## Felis catus MIF (Macrophage migration inhibitory factor) [A0A5F5XHI0]

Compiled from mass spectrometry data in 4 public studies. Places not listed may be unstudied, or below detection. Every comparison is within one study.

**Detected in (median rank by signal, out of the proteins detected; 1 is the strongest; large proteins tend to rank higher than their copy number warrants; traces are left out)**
oocytes — #60 of 3200 (1 study)
skeletal muscle — #110 of 2100 (1 study)
connective tissue — #360 of 1800 (1 study)
heart — #260 of 530 (1 study)
blood serum — #820 of 1600 (1 study)